**Pseudomonas aeruginosa Nuclease SbcCD subunit C (sbcC) [Q9HWB8]**

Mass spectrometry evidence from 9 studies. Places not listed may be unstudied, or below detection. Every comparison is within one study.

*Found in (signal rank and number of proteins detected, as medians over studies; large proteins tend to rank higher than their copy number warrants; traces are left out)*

- cultured cells	#1200 of 3300 (7 studies, 160 to 2500)
- cultured cells (Pseudomonas aeruginosa with Pseudomonas phage phiKZ)	#1300 of 3000 (2 studies, 980 to 1600)
- cultured cells (Pseudomonas aeruginosa with Pseudomonas phage WCHPA-P1)	#1600 of 3400 (1 study)

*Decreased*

- hydrogen peroxide (2 h) vs untreated 2 h control [Pseudomonas aeruginosa clinical isolate LESB58 grown in cation-adjusted Mueller-Hinton broth]: 1.9x (n=4)
- nutrient-replete growth vs 48 h nitrogen starvation [Pseudomonas aeruginosa UCBPP-PA14 cells in MOPS minimal medium]: 1.8x (n=4)